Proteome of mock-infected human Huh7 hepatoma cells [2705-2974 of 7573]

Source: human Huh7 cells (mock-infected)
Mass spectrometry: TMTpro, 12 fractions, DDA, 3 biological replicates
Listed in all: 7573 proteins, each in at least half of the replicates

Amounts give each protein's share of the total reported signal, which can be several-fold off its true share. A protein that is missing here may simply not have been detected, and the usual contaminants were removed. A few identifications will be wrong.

Rank	Symbol	Protein name	Share (ppm)
2705	SNRPE	Small nuclear ribonucleoprotein E	48
2706	MRPL16	Large ribosomal subunit protein uL16m	48
2707	AS3MT	Arsenite methyltransferase	48
2708	PNPO	Pyridoxine-5'-phosphate oxidase	48
2709	DHTKD1	2-oxoadipate dehydrogenase complex component E1	48
2710	PUM1	Pumilio homolog 1	48
2711	TATDN1	Deoxyribonuclease TATDN1	48
2712	CNNM3	Metal transporter CNNM3	48
2713	SUGP1	SURP and G-patch domain-containing protein 1	48
2714	EPS15L1	Epidermal growth factor receptor substrate 15-like 1	48
2715	RAD18	E3 ubiquitin-protein ligase RAD18	47
2716	CMSS1	Protein CMSS1	47
2717	CHCHD4	Mitochondrial intermembrane space import and assembly protein 40	47
2718	MYG1	MYG1 exonuclease	47
2719	PPP4C	Serine/threonine-protein phosphatase 4 catalytic subunit	47
2720	FNTA	Protein farnesyltransferase/geranylgeranyltransferase type-1 subunit alpha	47
2721	PAIP1	Polyadenylate-binding protein-interacting protein 1	47
2722	PDK3	[Pyruvate dehydrogenase (acetyl-transferring)] kinase isozyme 3, mitochondrial	47
2723	GTPBP10	GTP-binding protein 10	47
2724	ERC1	ELKS/Rab6-interacting/CAST family member 1	47
2725	BLVRA	Biliverdin reductase A	47
2726	ZPR1	Zinc finger protein ZPR1	47
2727	NIF3L1	NIF3-like protein 1	47
2728	CHMP5	Charged multivesicular body protein 5	47
2729	UCHL3	Ubiquitin carboxyl-terminal hydrolase isozyme L3	47
2730	ACSS2	Acetyl-coenzyme A synthetase, cytoplasmic	47
2731	DUSP3	Dual specificity protein phosphatase 3	47
2732	AASDHPPT	L-aminoadipate-semialdehyde dehydrogenase-phosphopantetheinyl transferase	47
2733	CHD2	Chromodomain-helicase-DNA-binding protein 2	47
2734	MRPS16	Small ribosomal subunit protein bS16m	47
2735	AKR7A2	Aflatoxin B1 aldehyde reductase member 2	47
2736	KIF15	Kinesin-like protein KIF15	47
2737	COX20	Cytochrome c oxidase assembly protein COX20, mitochondrial	47
2738	ZDHHC5	Palmitoyltransferase ZDHHC5	47
2739	SKIC2	Superkiller complex protein 2	46
2740	EXOSC1	Exosome complex component CSL4	46
2741	SNX1	Sorting nexin-1	46
2742	CMTR1	Cap-specific mRNA (nucleoside-2'-O-)-methyltransferase 1	46
2743	ODR4	Protein odr-4 homolog	46
2744	TOPBP1	DNA topoisomerase 2-binding protein 1	46
2745	AADAC	Arylacetamide deacetylase	46
2746	ATRX	Transcriptional regulator ATRX	46
2747	FIS1	Mitochondrial fission 1 protein	46
2748	ZC3HC1	Zinc finger C3HC-type protein 1	46
2749	HGH1	Protein HGH1 homolog	46
2750	RDH13	Retinol dehydrogenase 13	46
2751	TIMM21	Mitochondrial import inner membrane translocase subunit Tim21	46
2752	TP53	Cellular tumor antigen p53	46
2753	DDI2	Protein DDI1 homolog 2	46
2754	AARSD1	Alanyl-tRNA editing protein Aarsd1	46
2755	PMVK	Phosphomevalonate kinase	46
2756	MRPL38	Large ribosomal subunit protein mL38	46
2757	TRIM71	E3 ubiquitin-protein ligase TRIM71	46
2758	NRP1	Neuropilin-1	46
2759	NHLRC2	NHL repeat-containing protein 2	46
2760	CIRBP	Cold-inducible RNA-binding protein	46
2761	CD7	T-cell antigen CD7	46
2762	MPV17	Mitochondrial inner membrane protein Mpv17	46
2763	PM20D2	Xaa-Arg dipeptidase	46
2764	POGLUT3	Protein O-glucosyltransferase 3	46
2765	HAX1	HCLS1-associated protein X-1	46
2766	ATRN	Attractin	46
2767	PSME3IP1	PSME3-interacting protein	46
2768	HAGH	Hydroxyacylglutathione hydrolase, mitochondrial	46
2769	CYP27A1	Sterol 26-hydroxylase, mitochondrial	46
2770	CENPB	Major centromere autoantigen B	45
2771	NUDT9	ADP-ribose pyrophosphatase, mitochondrial	45
2772	MED23	Mediator of RNA polymerase II transcription subunit 23	45
2773	TWNK	Twinkle mtDNA helicase	45
2774	MRPS25	Small ribosomal subunit protein mS25	45
2775	GALK1	Galactokinase	45
2776	TERF2IP	Telomeric repeat-binding factor 2-interacting protein 1	45
2777	TUBA1A	Tubulin alpha-1A chain	45
2778	VARS2	Valine--tRNA ligase, mitochondrial	45
2779	ZCCHC8	Zinc finger CCHC domain-containing protein 8	45
2780	LSM7	U6 snRNA-associated Sm-like protein LSm7	45
2781	UBE2S	Ubiquitin-conjugating enzyme E2 S	45
2782	SPATS2	Spermatogenesis-associated serine-rich protein 2	45
2783	RIC8A	Chaperone Ric-8A	45
2784	RDH14	Retinol dehydrogenase 14	45
2785	NPM3	Nucleoplasmin-3	45
2786	PLCG1	1-phosphatidylinositol 4,5-bisphosphate phosphodiesterase gamma-1	45
2787	CDK4	Cyclin-dependent kinase 4	45
2788	CHST13	Carbohydrate sulfotransferase 13	45
2789	GGCT	Gamma-glutamylcyclotransferase	45
2790	CEP350	Centrosome-associated protein 350	45
2791	TMX3	Protein disulfide-isomerase TMX3	45
2792	BANF1	Barrier-to-autointegration factor	45
2793	DMD	Dystrophin	45
2794	LSM14B	Protein LSM14 homolog B	45
2795	SNX12	Sorting nexin-12	45
2796	TELO2	Telomere length regulation protein TEL2 homolog	45
2797	MRPL10	Large ribosomal subunit protein uL10m	45
2798	GLRX5	Glutaredoxin-related protein 5, mitochondrial	45
2799	TRMT1	tRNA (guanine(26)-N(2))-dimethyltransferase	44
2800	PITPNA	Phosphatidylinositol transfer protein alpha isoform	44
2801	SH3BGRL3	SH3 domain-binding glutamic acid-rich-like protein 3	44
2802	PQBP1	Polyglutamine-binding protein 1	44
2803	NDUFB11	NADH dehydrogenase [ubiquinone] 1 beta subcomplex subunit 11, mitochondrial	44
2804	YJU2	Splicing factor YJU2	44
2805	SLC30A1	Proton-coupled zinc antiporter SLC30A1	44
2806	TIA1	Cytotoxic granule associated RNA binding protein TIA1	44
2807	NCAPG2	Condensin-2 complex subunit G2	44
2808	MPI	Mannose-6-phosphate isomerase	44
2809	UBA52	Ubiquitin-ribosomal protein eL40 fusion protein	44
2810	GFM2	Ribosome-releasing factor 2, mitochondrial	44
2811	SLC4A1AP	Kanadaptin	44
2812	PALLD	Palladin	44
2813	WDR74	WD repeat-containing protein 74	44
2814	MAP2K2	Dual specificity mitogen-activated protein kinase kinase 2	44
2815	FIBP	Acidic fibroblast growth factor intracellular-binding protein	44
2816	RHOT2	Mitochondrial Rho GTPase 2	44
2817	NOMO2	BOS complex subunit NOMO2	44
2818	SDE2	Splicing regulator SDE2	44
2819	MRPL27	Large ribosomal subunit protein bL27m	44
2820	ATP6AP1	V-type proton ATPase subunit S1	44
2821	GPAA1	GPI-anchor transamidase component GPAA1	44
2822	MSH3	DNA mismatch repair protein Msh3	44
2823	GTF2F1	General transcription factor IIF subunit 1	44
2824	PPIL4	Peptidyl-prolyl cis-trans isomerase-like 4	44
2825	GCAT	2-amino-3-ketobutyrate coenzyme A ligase, mitochondrial	44
2826	ABCB10	ATP-binding cassette sub-family B member 10, mitochondrial	44
2827	ABCF3	ATP-binding cassette sub-family F member 3	44
2828	PIGK	GPI-anchor transamidase	44
2829	DHODH	Dihydroorotate dehydrogenase (quinone), mitochondrial	43
2830	REPS1	RalBP1-associated Eps domain-containing protein 1	43
2831	COG6	Conserved oligomeric Golgi complex subunit 6	43
2832	GADD45GIP1	Large ribosomal subunit protein mL64	43
2833	IGSF1	Immunoglobulin superfamily member 1	43
2834	MAP4K4	Mitogen-activated protein kinase kinase kinase kinase 4	43
2835	DNPEP	Aspartyl aminopeptidase	43
2836	MAP2K1	Dual specificity mitogen-activated protein kinase kinase 1	43
2837	MSI2	RNA-binding protein Musashi homolog 2	43
2838	MACROH2A2	Core histone macro-H2A.2	43
2839	ADGRL2	Adhesion G protein-coupled receptor L2	43
2840	BABAM2	BRISC and BRCA1-A complex member 2	43
2841	PCSK9	Proprotein convertase subtilisin/kexin type 9	43
2842	LAMTOR1	Ragulator complex protein LAMTOR1	43
2843	WDR26	WD repeat-containing protein 26	43
2844	EFHD2	EF-hand domain-containing protein D2	43
2845	MOSPD2	Motile sperm domain-containing protein 2	43
2846	CBX8	Chromobox protein homolog 8	43
2847	SLC37A4	Glucose-6-phosphate exchanger SLC37A4	43
2848	UTP3	Something about silencing protein 10	43
2849	BAIAP2	BAR/IMD domain-containing adapter protein 2	43
2850	ITGA5	Integrin alpha-5	43
2851	GET3	ATPase GET3	43
2852	TPP1	Tripeptidyl-peptidase 1	43
2853	ZMAT2	Zinc finger matrin-type protein 2	43
2854	INTS13	Integrator complex subunit 13	43
2855	ADAM9	Disintegrin and metalloproteinase domain-containing protein 9	43
2856	TASOR2	Protein TASOR 2	43
2857	MAPRE2	Microtubule-associated protein RP/EB family member 2	43
2858	ABLIM1	Actin-binding LIM protein 1	42
2859	CIZ1	Cip1-interacting zinc finger protein	42
2860	CIAO1	Probable cytosolic iron-sulfur protein assembly protein CIAO1	42
2861	HIRA	Protein HIRA	42
2862	MAN1B1	Endoplasmic reticulum mannosyl-oligosaccharide 1,2-alpha-mannosidase	42
2863	SCRN1	Secernin-1	42
2864	EXOSC3	Exosome complex component RRP40	42
2865	ARG1	Arginase-1	42
2866	ALDH1L1	Cytosolic 10-formyltetrahydrofolate dehydrogenase	42
2867	COPG2	Coatomer subunit gamma-2	42
2868	TBC1D13	TBC1 domain family member 13	42
2869	CHD7	Chromodomain-helicase-DNA-binding protein 7	42
2870	GNB1	Guanine nucleotide-binding protein G(I)/G(S)/G(T) subunit beta-1	42
2871	FBXO22	F-box only protein 22	42
2872	GABARAP	Gamma-aminobutyric acid receptor-associated protein	42
2873	EPHX2	Bifunctional epoxide hydrolase 2	42
2874	TBCD	Tubulin-specific chaperone D	42
2875	CLNS1A	Methylosome subunit pICln	42
2876	MRPS6	Small ribosomal subunit protein bS6m	42
2877	RSU1	Ras suppressor protein 1	42
2878	MAZ	Myc-associated zinc finger protein	42
2879	HIC2	Hypermethylated in cancer 2 protein	42
2880	ZBTB10	Zinc finger and BTB domain-containing protein 10	42
2881	MARS2	Methionine--tRNA ligase, mitochondrial	42
2882	RHOT1	Mitochondrial Rho GTPase 1	42
2883	TOR1B	Torsin-1B	42
2884	SMPDL3B	Acid sphingomyelinase-like phosphodiesterase 3b	42
2885	COX7B	Cytochrome c oxidase subunit 7B, mitochondrial	42
2886	COG3	Conserved oligomeric Golgi complex subunit 3	41
2887	MARCHF5	E3 ubiquitin-protein ligase MARCHF5	41
2888	FSAF1	40S small subunit processome assembly factor 1	41
2889	CLTB	Clathrin light chain B	41
2890	ORC4	Origin recognition complex subunit 4	41
2891	SERF2	Small EDRK-rich factor 2	41
2892	FRG1	Protein FRG1	41
2893	KIF13B	Kinesin-like protein KIF13B	41
2894	DCUN1D4	DCN1-like protein 4	41
2895	PIGU	GPI-anchor transamidase component PIGU	41
2896	TRIP11	Thyroid receptor-interacting protein 11	41
2897	DPF2	Zinc finger protein ubi-d4	41
2898	PROS1	Vitamin K-dependent protein S	41
2899	BUD31	Protein BUD31 homolog	41
2900	CNOT2	CCR4-NOT transcription complex subunit 2	41
2901	HEXIM1	Protein HEXIM1	41
2902	NDUFAB1	Acyl carrier protein, mitochondrial	41
2903	RPF1	Ribosome production factor 1	41
2904	TBL1XR1	F-box-like/WD repeat-containing protein TBL1XR1	41
2905	KLC2	Kinesin light chain 2	41
2906	PRKACA	cAMP-dependent protein kinase catalytic subunit alpha	41
2907	ZC3H7B	Zinc finger CCCH domain-containing protein 7B	41
2908	MRPL14	Large ribosomal subunit protein uL14m	41
2909	ZC3H4	Zinc finger CCCH domain-containing protein 4	41
2910	ROMO1	Reactive oxygen species modulator 1	41
2911	NAA25	N-alpha-acetyltransferase 25, NatB auxiliary subunit	41
2912	FRRS1	Ferric-chelate reductase 1	40
2913	ZNF830	Zinc finger protein 830	40
2914	EXOC2	Exocyst complex component 2	40
2915	DCAF7	DDB1- and CUL4-associated factor 7	40
2916	RREB1	Ras-responsive element-binding protein 1	40
2917	SCAF1	Splicing factor, arginine/serine-rich 19	40
2918	LLPH	Protein LLP homolog	40
2919	XPNPEP3	Xaa-Pro aminopeptidase 3	40
2920	MRPL49	Large ribosomal subunit protein mL49	40
2921	UBL4A	Ubiquitin-like protein 4A	40
2922	GEMIN6	Gem-associated protein 6	40
2923	HSPA14	Heat shock 70 kDa protein 14	40
2924	PTBP2	Polypyrimidine tract-binding protein 2	40
2925	CKAP2	Cytoskeleton-associated protein 2	40
2926	COG1	Conserved oligomeric Golgi complex subunit 1	40
2927	CHDH	Choline dehydrogenase, mitochondrial	40
2928	TAOK2	Serine/threonine-protein kinase TAO2	40
2929	SPECC1	Cytospin-B	40
2930	KAT7	Histone acetyltransferase KAT7	40
2931	GNAQ	Guanine nucleotide-binding protein G(q) subunit alpha	40
2932	RABEP1	Rab GTPase-binding effector protein 1	40
2933	KYAT3	Kynurenine--oxoglutarate transaminase 3	40
2934	VPS29	Vacuolar protein sorting-associated protein 29	40
2935	PHF14	PHD finger protein 14	40
2936	UBA3	NEDD8-activating enzyme E1 catalytic subunit	40
2937	NOM1	Nucleolar MIF4G domain-containing protein 1	40
2938	YTHDC2	3'-5' RNA helicase YTHDC2	40
2939	GLUD2	Glutamate dehydrogenase 2, mitochondrial	40
2940	ZMYM2	Zinc finger MYM-type protein 2	40
2941	ATP6V1D	V-type proton ATPase subunit D	40
2942	NGDN	Neuroguidin	40
2943	RPA3	Replication protein A 14 kDa subunit	40
2944	EPCAM	Epithelial cell adhesion molecule	39
2945	ANO10	Anoctamin-10	39
2946	NID1	Nidogen-1	39
2947	SLC29A1	Equilibrative nucleoside transporter 1	39
2948	WDR77	Methylosome protein WDR77	39
2949	ARL6IP5	PRA1 family protein 3	39
2950	SETDB1	Histone-lysine N-methyltransferase SETDB1	39
2951	SURF4	Surfeit locus protein 4	39
2952	POFUT2	GDP-fucose protein O-fucosyltransferase 2	39
2953	WASHC5	WASH complex subunit 5	39
2954	TOE1	Target of EGR1 protein 1	39
2955	PPFIBP1	Liprin-beta-1	39
2956	SMIM12	Small integral membrane protein 12	39
2957	BRD1	Bromodomain-containing protein 1	39
2958	UBAP2	Ubiquitin-associated protein 2	39
2959	POLE	DNA polymerase epsilon catalytic subunit A	39
2960	PTGFRN	Prostaglandin F2 receptor negative regulator	39
2961	XPO4	Exportin-4	39
2962	POLR1C	DNA-directed RNA polymerases I and III subunit RPAC1	39
2963	LYRM4	LYR motif-containing protein 4	39
2964	COQ9	Ubiquinone biosynthesis protein COQ9, mitochondrial	39
2965	VAMP8	Vesicle-associated membrane protein 8	39
2966	CDK12	Cyclin-dependent kinase 12	39
2967	CPPED1	Serine/threonine-protein phosphatase CPPED1	39
2968	MRPL34	Large ribosomal subunit protein bL34m	39
2969	CARS2	Probable cysteine--tRNA ligase, mitochondrial	39
2970	USP22	Ubiquitin carboxyl-terminal hydrolase 22	39
2971	MGST2	Microsomal glutathione S-transferase 2	39
2972	UBA5	Ubiquitin-like modifier-activating enzyme 5	39
2973	TTC38	Tetratricopeptide repeat protein 38	39
2974	PPP1R8	Nuclear inhibitor of protein phosphatase 1	39